# Proteins in the cortical subplate of human fetal brain at mid-gestation (FFPE autopsy tissue) (1 to 207 of 828)

The subplate is a transient layer beneath the developing cortical plate. It contains early-born neurons and the incoming and outgoing axons that pass through it. Cores were taken from formalin-fixed, paraffin-embedded normal fetal autopsy brains at 14–16 gestational weeks, and the proteins were heat-extracted and analysed by label-free mass spectrometry.

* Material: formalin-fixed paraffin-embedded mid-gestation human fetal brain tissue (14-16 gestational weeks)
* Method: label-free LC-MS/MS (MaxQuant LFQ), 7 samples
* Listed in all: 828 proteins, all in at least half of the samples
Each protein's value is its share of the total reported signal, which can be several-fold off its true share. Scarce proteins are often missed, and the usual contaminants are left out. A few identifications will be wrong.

{"Rank": 1, "Symbol": "H4C1", "Description": "Histone H4", "Amount (%)": 11, "Seen in": "7/7"}
{"Rank": 2, "Symbol": "TUBA1A/TUBA3D/TUBA3C/…", "Description": "Tubulin alpha-1A chain", "Amount (%)": 9.2, "Seen in": "7/7"}
{"Rank": 3, "Symbol": "H2AC4/H2AC25", "Description": "Histone H2A type 1-B/E", "Amount (%)": 8.3, "Seen in": "7/7"}
{"Rank": 4, "Symbol": "H2BC4/H2BC14/H2BC15/…", "Description": "Histone H2B type 1-C/E/F/G/I", "Amount (%)": 7.1, "Seen in": "7/7"}
{"Rank": 5, "Symbol": "ACTG1", "Description": "Actin, cytoplasmic 2", "Amount (%)": 6.9, "Seen in": "7/7"}
{"Rank": 6, "Symbol": "H3-3A", "Description": "Histone H3.3", "Amount (%)": 5.5, "Seen in": "7/7"}
{"Rank": 7, "Symbol": "TUBB4B", "Description": "Tubulin beta-4B chain", "Amount (%)": 3.8, "Seen in": "7/7"}
{"Rank": 8, "Symbol": "TUBB2B", "Description": "Tubulin beta-2B chain", "Amount (%)": 2.7, "Seen in": "7/7"}
{"Rank": 9, "Symbol": "ALB", "Description": "Albumin", "Amount (%)": 2.2, "Seen in": "7/7"}
{"Rank": 10, "Symbol": "DPYSL2", "Description": "Dihydropyrimidinase-related protein 2", "Amount (%)": 1.4, "Seen in": "7/7"}
{"Rank": 11, "Symbol": "MAP1B", "Description": "Microtubule-associated protein 1B", "Amount (%)": 1.4, "Seen in": "7/7"}
{"Rank": 12, "Symbol": "STMN1", "Description": "Stathmin", "Amount (%)": 1.3, "Seen in": "7/7"}
{"Rank": 13, "Symbol": "TUBB3", "Description": "Tubulin beta-3 chain", "Amount (%)": 1.1, "Seen in": "7/7"}
{"Rank": 14, "Symbol": "UBA52/RPS27A/UBB/…", "Description": "Ubiquitin-ribosomal protein eL40 fusion protein", "Amount (%)": 0.95, "Seen in": "7/7"}
{"Rank": 15, "Symbol": "INA", "Description": "Alpha-internexin", "Amount (%)": 0.91, "Seen in": "7/7"}
{"Rank": 16, "Symbol": "DPYSL3", "Description": "Dihydropyrimidinase-related protein 3", "Amount (%)": 0.9, "Seen in": "7/7"}
{"Rank": 17, "Symbol": "YWHAZ", "Description": "14-3-3 protein zeta/delta", "Amount (%)": 0.81, "Seen in": "7/7"}
{"Rank": 18, "Symbol": "PPIA", "Description": "Peptidyl-prolyl cis-trans isomerase A", "Amount (%)": 0.78, "Seen in": "7/7"}
{"Rank": 19, "Symbol": "HSPA8", "Description": "Heat shock cognate 71 kDa protein", "Amount (%)": 0.72, "Seen in": "7/7"}
{"Rank": 20, "Symbol": "PRDX2", "Description": "Peroxiredoxin-2", "Amount (%)": 0.63, "Seen in": "7/7"}
{"Rank": 21, "Symbol": "CALM3/CALM2/CALM1", "Description": "Calmodulin-3", "Amount (%)": 0.61, "Seen in": "7/7"}
{"Rank": 22, "Symbol": "TUBB", "Description": "Tubulin beta chain", "Amount (%)": 0.61, "Seen in": "7/7"}
{"Rank": 23, "Symbol": "VIM", "Description": "Vimentin", "Amount (%)": 0.5, "Seen in": "7/7"}
{"Rank": 24, "Symbol": "CFL1", "Description": "Cofilin-1", "Amount (%)": 0.49, "Seen in": "7/7"}
{"Rank": 25, "Symbol": "CKB", "Description": "Creatine kinase B-type", "Amount (%)": 0.42, "Seen in": "7/7"}
{"Rank": 26, "Symbol": "GDI1", "Description": "Rab GDP dissociation inhibitor alpha", "Amount (%)": 0.37, "Seen in": "7/7"}
{"Rank": 27, "Symbol": "YWHAG", "Description": "14-3-3 protein gamma", "Amount (%)": 0.37, "Seen in": "7/7"}
{"Rank": 28, "Symbol": "GAPDH", "Description": "Glyceraldehyde-3-phosphate dehydrogenase", "Amount (%)": 0.36, "Seen in": "7/7"}
{"Rank": 29, "Symbol": "CRMP1", "Description": "Dihydropyrimidinase-related protein 1", "Amount (%)": 0.34, "Seen in": "7/7"}
{"Rank": 30, "Symbol": "PKM", "Description": "Pyruvate kinase PKM", "Amount (%)": 0.31, "Seen in": "7/7"}
{"Rank": 31, "Symbol": "HSP90AA1", "Description": "Heat shock protein HSP 90-alpha", "Amount (%)": 0.31, "Seen in": "7/7"}
{"Rank": 32, "Symbol": "ENO2", "Description": "Gamma-enolase", "Amount (%)": 0.29, "Seen in": "7/7"}
{"Rank": 33, "Symbol": "MAPT", "Description": "Microtubule-associated protein tau", "Amount (%)": 0.28, "Seen in": "7/7"}
{"Rank": 34, "Symbol": "FABP7", "Description": "Fatty acid-binding protein, brain", "Amount (%)": 0.27, "Seen in": "7/7"}
{"Rank": 35, "Symbol": "DPYSL5", "Description": "Dihydropyrimidinase-related protein 5", "Amount (%)": 0.26, "Seen in": "7/7"}
{"Rank": 36, "Symbol": "ENO1", "Description": "Alpha-enolase", "Amount (%)": 0.25, "Seen in": "7/7"}
{"Rank": 37, "Symbol": "ATP5F1A", "Description": "ATP synthase F(1) complex subunit alpha, mitochondrial", "Amount (%)": 0.25, "Seen in": "7/7"}
{"Rank": 38, "Symbol": "EEF1A1P5/EEF1A1", "Description": "Putative elongation factor 1-alpha-like 3", "Amount (%)": 0.25, "Seen in": "7/7"}
{"Rank": 39, "Symbol": "FABP5", "Description": "Fatty acid-binding protein 5", "Amount (%)": 0.24, "Seen in": "7/7"}
{"Rank": 40, "Symbol": "GNAO1", "Description": "Guanine nucleotide-binding protein G(o) subunit alpha", "Amount (%)": 0.23, "Seen in": "7/7"}
{"Rank": 41, "Symbol": "FSCN1", "Description": "Fascin", "Amount (%)": 0.23, "Seen in": "7/7"}
{"Rank": 42, "Symbol": "HBA1", "Description": "Hemoglobin subunit alpha", "Amount (%)": 0.22, "Seen in": "7/7"}
{"Rank": 43, "Symbol": "SPTAN1", "Description": "Spectrin alpha chain, non-erythrocytic 1", "Amount (%)": 0.22, "Seen in": "7/7"}
{"Rank": 44, "Symbol": "YWHAE", "Description": "14-3-3 protein epsilon", "Amount (%)": 0.21, "Seen in": "7/7"}
{"Rank": 45, "Symbol": "HBG2", "Description": "Hemoglobin subunit gamma-2", "Amount (%)": 0.2, "Seen in": "7/7"}
{"Rank": 46, "Symbol": "YWHAH", "Description": "14-3-3 protein eta", "Amount (%)": 0.2, "Seen in": "7/7"}
{"Rank": 47, "Symbol": "DCX", "Description": "Neuronal migration protein doublecortin", "Amount (%)": 0.2, "Seen in": "7/7"}
{"Rank": 48, "Symbol": "H2AC14/H2AC12/H2AC11/…", "Description": "Histone H2A type 1-J", "Amount (%)": 0.19, "Seen in": "7/7"}
{"Rank": 49, "Symbol": "GNB1", "Description": "Guanine nucleotide-binding protein G(I)/G(S)/G(T) subunit beta-1", "Amount (%)": 0.19, "Seen in": "7/7"}
{"Rank": 50, "Symbol": "PAFAH1B3", "Description": "Platelet-activating factor acetylhydrolase IB subunit alpha1", "Amount (%)": 0.18, "Seen in": "7/7"}
{"Rank": 51, "Symbol": "CNTN1", "Description": "Contactin-1", "Amount (%)": 0.18, "Seen in": "7/7"}
{"Rank": 52, "Symbol": "PRDX1", "Description": "Peroxiredoxin-1", "Amount (%)": 0.18, "Seen in": "7/7"}
{"Rank": 53, "Symbol": "NCAM1", "Description": "Neural cell adhesion molecule 1", "Amount (%)": 0.18, "Seen in": "7/7"}
{"Rank": 54, "Symbol": "H1-4", "Description": "Histone H1.4", "Amount (%)": 0.18, "Seen in": "7/7"}
{"Rank": 55, "Symbol": "UCHL1", "Description": "Ubiquitin carboxyl-terminal hydrolase isozyme L1", "Amount (%)": 0.17, "Seen in": "7/7"}
{"Rank": 56, "Symbol": "ATP5F1B", "Description": "ATP synthase F(1) complex subunit beta, mitochondrial", "Amount (%)": 0.17, "Seen in": "7/7"}
{"Rank": 57, "Symbol": "UBA1", "Description": "Ubiquitin-like modifier-activating enzyme 1", "Amount (%)": 0.16, "Seen in": "7/7"}
{"Rank": 58, "Symbol": "ATP1A3", "Description": "Sodium/potassium-transporting ATPase subunit alpha-3", "Amount (%)": 0.15, "Seen in": "7/7"}
{"Rank": 59, "Symbol": "SPTBN1", "Description": "Spectrin beta chain, non-erythrocytic 1", "Amount (%)": 0.15, "Seen in": "7/7"}
{"Rank": 60, "Symbol": "H1-5", "Description": "Histone H1.5", "Amount (%)": 0.15, "Seen in": "7/7"}
{"Rank": 61, "Symbol": "CCT2", "Description": "T-complex protein 1 subunit beta", "Amount (%)": 0.15, "Seen in": "7/7"}
{"Rank": 62, "Symbol": "TBCA", "Description": "Tubulin-specific chaperone A", "Amount (%)": 0.14, "Seen in": "7/7"}
{"Rank": 63, "Symbol": "DYNLRB1/DYNLRB2", "Description": "Dynein light chain roadblock-type 1", "Amount (%)": 0.14, "Seen in": "7/7"}
{"Rank": 64, "Symbol": "DDAH1", "Description": "N(G),N(G)-dimethylarginine dimethylaminohydrolase 1", "Amount (%)": 0.14, "Seen in": "7/7"}
{"Rank": 65, "Symbol": "HNRNPK", "Description": "Heterogeneous nuclear ribonucleoprotein K", "Amount (%)": 0.14, "Seen in": "7/7"}
{"Rank": 66, "Symbol": "DBN1", "Description": "Drebrin", "Amount (%)": 0.14, "Seen in": "7/7"}
{"Rank": 67, "Symbol": "L1CAM", "Description": "Neural cell adhesion molecule L1", "Amount (%)": 0.13, "Seen in": "7/7"}
{"Rank": 68, "Symbol": "DYNC1H1", "Description": "Cytoplasmic dynein 1 heavy chain 1", "Amount (%)": 0.13, "Seen in": "7/7"}
{"Rank": 69, "Symbol": "TTR", "Description": "Transthyretin", "Amount (%)": 0.13, "Seen in": "7/7"}
{"Rank": 70, "Symbol": "RAB2A/RAB2B", "Description": "Ras-related protein Rab-2A", "Amount (%)": 0.13, "Seen in": "7/7"}
{"Rank": 71, "Symbol": "ANK2", "Description": "Ankyrin-2", "Amount (%)": 0.13, "Seen in": "7/7"}
{"Rank": 72, "Symbol": "SRSF3", "Description": "Serine/arginine-rich splicing factor 3", "Amount (%)": 0.13, "Seen in": "7/7"}
{"Rank": 73, "Symbol": "HSPA1B/HSPA1A", "Description": "Heat shock 70 kDa protein 1B", "Amount (%)": 0.13, "Seen in": "7/7"}
{"Rank": 74, "Symbol": "MAP2", "Description": "Microtubule-associated protein 2", "Amount (%)": 0.12, "Seen in": "7/7"}
{"Rank": 75, "Symbol": "RAB11B/RAB11A", "Description": "Ras-related protein Rab-11B", "Amount (%)": 0.12, "Seen in": "7/7"}
{"Rank": 76, "Symbol": "DDAH2", "Description": "Putative hydrolase DDAH2", "Amount (%)": 0.12, "Seen in": "7/7"}
{"Rank": 77, "Symbol": "HNRNPA2B1", "Description": "Heterogeneous nuclear ribonucleoproteins A2/B1", "Amount (%)": 0.12, "Seen in": "7/7"}
{"Rank": 78, "Symbol": "GNB2", "Description": "Guanine nucleotide-binding protein G(I)/G(S)/G(T) subunit beta-2", "Amount (%)": 0.11, "Seen in": "7/7"}
{"Rank": 79, "Symbol": "TUBB2A", "Description": "Tubulin beta-2A chain", "Amount (%)": 0.11, "Seen in": "7/7"}
{"Rank": 80, "Symbol": "CAPZA2", "Description": "F-actin-capping protein subunit alpha-2", "Amount (%)": 0.11, "Seen in": "7/7"}
{"Rank": 81, "Symbol": "PGK1", "Description": "Phosphoglycerate kinase 1", "Amount (%)": 0.11, "Seen in": "7/7"}
{"Rank": 82, "Symbol": "PGLS", "Description": "6-phosphogluconolactonase", "Amount (%)": 0.11, "Seen in": "7/7"}
{"Rank": 83, "Symbol": "TPI1", "Description": "Triosephosphate isomerase", "Amount (%)": 0.11, "Seen in": "7/7"}
{"Rank": 84, "Symbol": "PEBP1", "Description": "Phosphatidylethanolamine-binding protein 1", "Amount (%)": 0.11, "Seen in": "7/7"}
{"Rank": 85, "Symbol": "MACROH2A2", "Description": "Core histone macro-H2A.2", "Amount (%)": 0.11, "Seen in": "7/7"}
{"Rank": 86, "Symbol": "ARPC4", "Description": "Actin-related protein 2/3 complex subunit 4", "Amount (%)": 0.1, "Seen in": "7/7"}
{"Rank": 87, "Symbol": "BASP1", "Description": "Brain acid soluble protein 1", "Amount (%)": 0.099, "Seen in": "7/7"}
{"Rank": 88, "Symbol": "TMSB10", "Description": "Thymosin beta-10", "Amount (%)": 0.097, "Seen in": "7/7"}
{"Rank": 89, "Symbol": "VCP", "Description": "Transitional endoplasmic reticulum ATPase", "Amount (%)": 0.096, "Seen in": "7/7"}
{"Rank": 90, "Symbol": "TPM3", "Description": "Tropomyosin alpha-3 chain", "Amount (%)": 0.096, "Seen in": "7/7"}
{"Rank": 91, "Symbol": "AFP", "Description": "Alpha-fetoprotein", "Amount (%)": 0.095, "Seen in": "7/7"}
{"Rank": 92, "Symbol": "ALDOA", "Description": "Fructose-bisphosphate aldolase A", "Amount (%)": 0.094, "Seen in": "7/7"}
{"Rank": 93, "Symbol": "RPSA", "Description": "Small ribosomal subunit protein uS2", "Amount (%)": 0.094, "Seen in": "7/7"}
{"Rank": 94, "Symbol": "IRGQ", "Description": "Immunity-related GTPase family Q protein", "Amount (%)": 0.092, "Seen in": "7/7"}
{"Rank": 95, "Symbol": "TCP1", "Description": "T-complex protein 1 subunit alpha", "Amount (%)": 0.09, "Seen in": "7/7"}
{"Rank": 96, "Symbol": "SNRPD3", "Description": "Small nuclear ribonucleoprotein Sm D3", "Amount (%)": 0.086, "Seen in": "7/7"}
{"Rank": 97, "Symbol": "SFN", "Description": "14-3-3 protein sigma", "Amount (%)": 0.084, "Seen in": "5/7"}
{"Rank": 98, "Symbol": "LDHB", "Description": "L-lactate dehydrogenase B chain", "Amount (%)": 0.082, "Seen in": "7/7"}
{"Rank": 99, "Symbol": "TUBB4A", "Description": "Tubulin beta-4A chain", "Amount (%)": 0.081, "Seen in": "7/7"}
{"Rank": 100, "Symbol": "HBB", "Description": "Hemoglobin subunit beta", "Amount (%)": 0.081, "Seen in": "7/7"}
{"Rank": 101, "Symbol": "UBE2N/UBE2NL", "Description": "Ubiquitin-conjugating enzyme E2 N", "Amount (%)": 0.08, "Seen in": "7/7"}
{"Rank": 102, "Symbol": "RBMX/RBMXL1", "Description": "RNA-binding motif protein, X chromosome", "Amount (%)": 0.079, "Seen in": "7/7"}
{"Rank": 103, "Symbol": "H2BC21/H2BC11", "Description": "Histone H2B type 2-E", "Amount (%)": 0.079, "Seen in": "7/7"}
{"Rank": 104, "Symbol": "NCL", "Description": "Nucleolin", "Amount (%)": 0.078, "Seen in": "7/7"}
{"Rank": 105, "Symbol": "STXBP1", "Description": "Syntaxin-binding protein 1", "Amount (%)": 0.076, "Seen in": "7/7"}
{"Rank": 106, "Symbol": "CLTC", "Description": "Clathrin heavy chain 1", "Amount (%)": 0.076, "Seen in": "7/7"}
{"Rank": 107, "Symbol": "TKT", "Description": "Transketolase", "Amount (%)": 0.075, "Seen in": "7/7"}
{"Rank": 108, "Symbol": "PTMA", "Description": "Prothymosin alpha", "Amount (%)": 0.075, "Seen in": "4/7"}
{"Rank": 109, "Symbol": "EIF4A2", "Description": "Eukaryotic initiation factor 4A-II", "Amount (%)": 0.075, "Seen in": "7/7"}
{"Rank": 110, "Symbol": "SRSF7", "Description": "Serine/arginine-rich splicing factor 7", "Amount (%)": 0.075, "Seen in": "7/7"}
{"Rank": 111, "Symbol": "HP1BP3", "Description": "Heterochromatin protein 1-binding protein 3", "Amount (%)": 0.075, "Seen in": "7/7"}
{"Rank": 112, "Symbol": "TMSB4X", "Description": "Thymosin beta-4", "Amount (%)": 0.073, "Seen in": "7/7"}
{"Rank": 113, "Symbol": "LDHA", "Description": "L-lactate dehydrogenase A chain", "Amount (%)": 0.072, "Seen in": "7/7"}
{"Rank": 114, "Symbol": "NCAN", "Description": "Neurocan core protein", "Amount (%)": 0.072, "Seen in": "7/7"}
{"Rank": 115, "Symbol": "HNRNPA1/HNRNPA1L2", "Description": "Heterogeneous nuclear ribonucleoprotein A1", "Amount (%)": 0.07, "Seen in": "7/7"}
{"Rank": 116, "Symbol": "CRYM", "Description": "Ketimine reductase mu-crystallin", "Amount (%)": 0.069, "Seen in": "7/7"}
{"Rank": 117, "Symbol": "GAP43", "Description": "Neuromodulin", "Amount (%)": 0.069, "Seen in": "7/7"}
{"Rank": 118, "Symbol": "ANXA5", "Description": "Annexin A5", "Amount (%)": 0.069, "Seen in": "7/7"}
{"Rank": 119, "Symbol": "SFPQ", "Description": "Splicing factor, proline- and glutamine-rich", "Amount (%)": 0.069, "Seen in": "7/7"}
{"Rank": 120, "Symbol": "TNC", "Description": "Tenascin", "Amount (%)": 0.068, "Seen in": "7/7"}
{"Rank": 121, "Symbol": "PRF1", "Description": "Perforin-1", "Amount (%)": 0.068, "Seen in": "7/7"}
{"Rank": 122, "Symbol": "MACROH2A1", "Description": "Core histone macro-H2A.1", "Amount (%)": 0.067, "Seen in": "7/7"}
{"Rank": 123, "Symbol": "GDI2", "Description": "Rab GDP dissociation inhibitor beta", "Amount (%)": 0.067, "Seen in": "7/7"}
{"Rank": 124, "Symbol": "FASN", "Description": "Fatty acid synthase", "Amount (%)": 0.066, "Seen in": "7/7"}
{"Rank": 125, "Symbol": "HSP90AB1", "Description": "Heat shock protein HSP 90-beta", "Amount (%)": 0.066, "Seen in": "7/7"}
{"Rank": 126, "Symbol": "GOT1", "Description": "Aspartate aminotransferase, cytoplasmic", "Amount (%)": 0.066, "Seen in": "7/7"}
{"Rank": 127, "Symbol": "ALDOC", "Description": "Fructose-bisphosphate aldolase C", "Amount (%)": 0.065, "Seen in": "7/7"}
{"Rank": 128, "Symbol": "RAB7A", "Description": "Ras-related protein Rab-7a", "Amount (%)": 0.064, "Seen in": "7/7"}
{"Rank": 129, "Symbol": "PCSK1N", "Description": "ProSAAS", "Amount (%)": 0.064, "Seen in": "7/7"}
{"Rank": 130, "Symbol": "STMN2", "Description": "Stathmin-2", "Amount (%)": 0.064, "Seen in": "7/7"}
{"Rank": 131, "Symbol": "VCAN", "Description": "Versican core protein", "Amount (%)": 0.064, "Seen in": "7/7"}
{"Rank": 132, "Symbol": "LRRC47", "Description": "Leucine-rich repeat-containing protein 47", "Amount (%)": 0.063, "Seen in": "7/7"}
{"Rank": 133, "Symbol": "CCT8", "Description": "T-complex protein 1 subunit theta", "Amount (%)": 0.063, "Seen in": "7/7"}
{"Rank": 134, "Symbol": "YWHAQ", "Description": "14-3-3 protein theta", "Amount (%)": 0.062, "Seen in": "7/7"}
{"Rank": 135, "Symbol": "RPS7", "Description": "Small ribosomal subunit protein eS7", "Amount (%)": 0.061, "Seen in": "7/7"}
{"Rank": 136, "Symbol": "RPS3", "Description": "Small ribosomal subunit protein uS3", "Amount (%)": 0.061, "Seen in": "7/7"}
{"Rank": 137, "Symbol": "H1-0", "Description": "Histone H1.0", "Amount (%)": 0.058, "Seen in": "7/7"}
{"Rank": 138, "Symbol": "CCT4", "Description": "T-complex protein 1 subunit delta", "Amount (%)": 0.057, "Seen in": "7/7"}
{"Rank": 139, "Symbol": "RTN4", "Description": "Reticulon-4", "Amount (%)": 0.057, "Seen in": "7/7"}
{"Rank": 140, "Symbol": "GNAQ", "Description": "Guanine nucleotide-binding protein G(q) subunit alpha", "Amount (%)": 0.057, "Seen in": "7/7"}
{"Rank": 141, "Symbol": "RPS20", "Description": "Small ribosomal subunit protein uS10", "Amount (%)": 0.056, "Seen in": "7/7"}
{"Rank": 142, "Symbol": "MDH2", "Description": "Malate dehydrogenase, mitochondrial", "Amount (%)": 0.055, "Seen in": "7/7"}
{"Rank": 143, "Symbol": "HSPE1", "Description": "10 kDa heat shock protein, mitochondrial", "Amount (%)": 0.055, "Seen in": "7/7"}
{"Rank": 144, "Symbol": "ERH", "Description": "Enhancer of rudimentary homolog", "Amount (%)": 0.055, "Seen in": "7/7"}
{"Rank": 145, "Symbol": "PHPT1", "Description": "14 kDa phosphohistidine phosphatase", "Amount (%)": 0.055, "Seen in": "6/7"}
{"Rank": 146, "Symbol": "EEF1G", "Description": "Elongation factor 1-gamma", "Amount (%)": 0.054, "Seen in": "7/7"}
{"Rank": 147, "Symbol": "USP5", "Description": "Ubiquitin carboxyl-terminal hydrolase 5", "Amount (%)": 0.054, "Seen in": "7/7"}
{"Rank": 148, "Symbol": "JPT1", "Description": "Jupiter microtubule associated homolog 1", "Amount (%)": 0.053, "Seen in": "7/7"}
{"Rank": 149, "Symbol": "MARCKSL1", "Description": "MARCKS-related protein", "Amount (%)": 0.052, "Seen in": "7/7"}
{"Rank": 150, "Symbol": "LMNB1", "Description": "Lamin-B1", "Amount (%)": 0.052, "Seen in": "7/7"}
{"Rank": 151, "Symbol": "TMSB15B/TMSB15A", "Description": "Thymosin beta-15B", "Amount (%)": 0.051, "Seen in": "6/7"}
{"Rank": 152, "Symbol": "PFN1", "Description": "Profilin-1", "Amount (%)": 0.051, "Seen in": "7/7"}
{"Rank": 153, "Symbol": "H2AZ2/H2AZ1", "Description": "Histone H2A.V", "Amount (%)": 0.051, "Seen in": "7/7"}
{"Rank": 154, "Symbol": "VTA1", "Description": "Vacuolar protein sorting-associated protein VTA1 homolog", "Amount (%)": 0.051, "Seen in": "6/7"}
{"Rank": 155, "Symbol": "SRSF1", "Description": "Serine/arginine-rich splicing factor 1", "Amount (%)": 0.051, "Seen in": "7/7"}
{"Rank": 156, "Symbol": "HNRNPH1", "Description": "Heterogeneous nuclear ribonucleoprotein H", "Amount (%)": 0.051, "Seen in": "7/7"}
{"Rank": 157, "Symbol": "SNRPD1", "Description": "Small nuclear ribonucleoprotein Sm D1", "Amount (%)": 0.051, "Seen in": "7/7"}
{"Rank": 158, "Symbol": "HNRNPR", "Description": "Heterogeneous nuclear ribonucleoprotein R", "Amount (%)": 0.05, "Seen in": "7/7"}
{"Rank": 159, "Symbol": "HNRNPD", "Description": "Heterogeneous nuclear ribonucleoprotein D0", "Amount (%)": 0.05, "Seen in": "7/7"}
{"Rank": 160, "Symbol": "PGRMC1", "Description": "Membrane-associated progesterone receptor component 1", "Amount (%)": 0.05, "Seen in": "7/7"}
{"Rank": 161, "Symbol": "RPS16", "Description": "Small ribosomal subunit protein uS9", "Amount (%)": 0.05, "Seen in": "7/7"}
{"Rank": 162, "Symbol": "MDH1", "Description": "Malate dehydrogenase, cytoplasmic", "Amount (%)": 0.05, "Seen in": "7/7"}
{"Rank": 163, "Symbol": "EEF2", "Description": "Elongation factor 2", "Amount (%)": 0.05, "Seen in": "7/7"}
{"Rank": 164, "Symbol": "HNRNPH3", "Description": "Heterogeneous nuclear ribonucleoprotein H3", "Amount (%)": 0.05, "Seen in": "7/7"}
{"Rank": 165, "Symbol": "CNRIP1", "Description": "CB1 cannabinoid receptor-interacting protein 1", "Amount (%)": 0.049, "Seen in": "7/7"}
{"Rank": 166, "Symbol": "ATP6V1B2", "Description": "V-type proton ATPase subunit B, brain isoform", "Amount (%)": 0.049, "Seen in": "7/7"}
{"Rank": 167, "Symbol": "CCT6A", "Description": "T-complex protein 1 subunit zeta", "Amount (%)": 0.048, "Seen in": "7/7"}
{"Rank": 168, "Symbol": "CCT3", "Description": "T-complex protein 1 subunit gamma", "Amount (%)": 0.048, "Seen in": "7/7"}
{"Rank": 169, "Symbol": "DNM1", "Description": "Dynamin-1", "Amount (%)": 0.047, "Seen in": "7/7"}
{"Rank": 170, "Symbol": "HNRNPC", "Description": "Heterogeneous nuclear ribonucleoproteins C1/C2", "Amount (%)": 0.047, "Seen in": "7/7"}
{"Rank": 171, "Symbol": "RAN", "Description": "GTP-binding nuclear protein Ran", "Amount (%)": 0.047, "Seen in": "7/7"}
{"Rank": 172, "Symbol": "SCRN1", "Description": "Secernin-1", "Amount (%)": 0.046, "Seen in": "7/7"}
{"Rank": 173, "Symbol": "SEPTIN11", "Description": "Septin-11", "Amount (%)": 0.046, "Seen in": "6/7"}
{"Rank": 174, "Symbol": "H1-3", "Description": "Histone H1.3", "Amount (%)": 0.046, "Seen in": "6/7"}
{"Rank": 175, "Symbol": "NPEPPS", "Description": "Puromycin-sensitive aminopeptidase", "Amount (%)": 0.045, "Seen in": "7/7"}
{"Rank": 176, "Symbol": "HSPA5", "Description": "Endoplasmic reticulum chaperone BiP", "Amount (%)": 0.045, "Seen in": "7/7"}
{"Rank": 177, "Symbol": "KCTD12", "Description": "BTB/POZ domain-containing protein KCTD12", "Amount (%)": 0.043, "Seen in": "7/7"}
{"Rank": 178, "Symbol": "RPS9", "Description": "Small ribosomal subunit protein uS4", "Amount (%)": 0.043, "Seen in": "7/7"}
{"Rank": 179, "Symbol": "CAND1", "Description": "Cullin-associated NEDD8-dissociated protein 1", "Amount (%)": 0.043, "Seen in": "7/7"}
{"Rank": 180, "Symbol": "PGAM1/PGAM2", "Description": "Phosphoglycerate mutase 1", "Amount (%)": 0.043, "Seen in": "7/7"}
{"Rank": 181, "Symbol": "VAT1", "Description": "Synaptic vesicle membrane protein VAT-1 homolog", "Amount (%)": 0.043, "Seen in": "7/7"}
{"Rank": 182, "Symbol": "SERPINA1", "Description": "Alpha-1-antitrypsin", "Amount (%)": 0.043, "Seen in": "7/7"}
{"Rank": 183, "Symbol": "DCLK1", "Description": "Serine/threonine-protein kinase DCLK1", "Amount (%)": 0.042, "Seen in": "7/7"}
{"Rank": 184, "Symbol": "RAB1A", "Description": "Ras-related protein Rab-1A", "Amount (%)": 0.042, "Seen in": "7/7"}
{"Rank": 185, "Symbol": "KPNB1", "Description": "Importin subunit beta-1", "Amount (%)": 0.042, "Seen in": "7/7"}
{"Rank": 186, "Symbol": "GPI", "Description": "Glucose-6-phosphate isomerase", "Amount (%)": 0.042, "Seen in": "7/7"}
{"Rank": 187, "Symbol": "PABPC1", "Description": "Polyadenylate-binding protein 1", "Amount (%)": 0.042, "Seen in": "7/7"}
{"Rank": 188, "Symbol": "LIN7C/LIN7A", "Description": "Protein lin-7 homolog C", "Amount (%)": 0.042, "Seen in": "7/7"}
{"Rank": 189, "Symbol": "MIF", "Description": "Macrophage migration inhibitory factor", "Amount (%)": 0.041, "Seen in": "4/7"}
{"Rank": 190, "Symbol": "DPYSL4", "Description": "Dihydropyrimidinase-related protein 4", "Amount (%)": 0.041, "Seen in": "7/7"}
{"Rank": 191, "Symbol": "STX7", "Description": "Syntaxin-7", "Amount (%)": 0.04, "Seen in": "7/7"}
{"Rank": 192, "Symbol": "ATAT1", "Description": "Alpha-tubulin N-acetyltransferase 1", "Amount (%)": 0.04, "Seen in": "7/7"}
{"Rank": 193, "Symbol": "RAB6A", "Description": "Ras-related protein Rab-6A", "Amount (%)": 0.039, "Seen in": "7/7"}
{"Rank": 194, "Symbol": "PPP2R1A", "Description": "Serine/threonine-protein phosphatase 2A 65 kDa regulatory subunit A alpha isoform", "Amount (%)": 0.039, "Seen in": "7/7"}
{"Rank": 195, "Symbol": "PGD", "Description": "6-phosphogluconate dehydrogenase, decarboxylating", "Amount (%)": 0.039, "Seen in": "6/7"}
{"Rank": 196, "Symbol": "CRABP1", "Description": "Cellular retinoic acid-binding protein 1", "Amount (%)": 0.039, "Seen in": "7/7"}
{"Rank": 197, "Symbol": "PCBP1", "Description": "Poly(rC)-binding protein 1", "Amount (%)": 0.038, "Seen in": "7/7"}
{"Rank": 198, "Symbol": "TUBA1B", "Description": "Tubulin alpha-1B chain", "Amount (%)": 0.038, "Seen in": "6/7"}
{"Rank": 199, "Symbol": "MSN", "Description": "Moesin", "Amount (%)": 0.038, "Seen in": "7/7"}
{"Rank": 200, "Symbol": "PRDX5", "Description": "Peroxiredoxin-5, mitochondrial", "Amount (%)": 0.038, "Seen in": "7/7"}
{"Rank": 201, "Symbol": "CNDP2", "Description": "Cytosolic non-specific dipeptidase", "Amount (%)": 0.037, "Seen in": "7/7"}
{"Rank": 202, "Symbol": "RAC3/RAC2", "Description": "Ras-related C3 botulinum toxin substrate 3", "Amount (%)": 0.037, "Seen in": "7/7"}
{"Rank": 203, "Symbol": "DDX39B/DDX39A", "Description": "Spliceosome RNA helicase DDX39B", "Amount (%)": 0.037, "Seen in": "7/7"}
{"Rank": 204, "Symbol": "PITHD1", "Description": "PITH domain-containing protein 1", "Amount (%)": 0.037, "Seen in": "7/7"}
{"Rank": 205, "Symbol": "ACOT7", "Description": "Cytosolic acyl coenzyme A thioester hydrolase", "Amount (%)": 0.037, "Seen in": "7/7"}
{"Rank": 206, "Symbol": "MAP4", "Description": "Microtubule-associated protein 4", "Amount (%)": 0.037, "Seen in": "7/7"}
{"Rank": 207, "Symbol": "RPL13", "Description": "Large ribosomal subunit protein eL13", "Amount (%)": 0.037, "Seen in": "7/7"}

Tubulins rival the histones at the top, and axon- and neuron-associated proteins are prominent. These include tau (MAPT), alpha-internexin, DPYSL5, doublecortin and the G-protein subunit GNAO1, in keeping with a fibre-rich zone.